Vitis vinifera VIT_10s0116g01480, dihydrolipoyllysine-residue succinyltransferase

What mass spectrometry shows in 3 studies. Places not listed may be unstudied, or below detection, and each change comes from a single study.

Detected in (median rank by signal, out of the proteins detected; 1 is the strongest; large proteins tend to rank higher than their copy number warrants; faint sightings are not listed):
* leaf petiole (Vitis vinifera with Grapevine red blotch virus): rank 240 of 4000 (1 study)
* leaf petiole: rank 260 of 3900 (1 study)
* berry skin (Vitis vinifera with Vitis labrusca): rank 130 of 820 (1 study)
* berry skin (Vitis vinifera with Vitis berlandieri with Vitis riparia): rank 200 of 1000 (1 study)
* berry skin: rank 220 of 1000 (1 study)
* leaf (Vitis vinifera with Grapevine red blotch virus): rank 420 of 3000 (1 study)
* leaf: rank 450 of 2900 (1 study)
* young leaf: rank 420 of 2400 (1 study)
* berry mesocarp: rank 330 of 1400 (1 study)
* young leaf (Vitis vinifera with Grapevine red blotch virus): rank 440 of 2400 (1 study)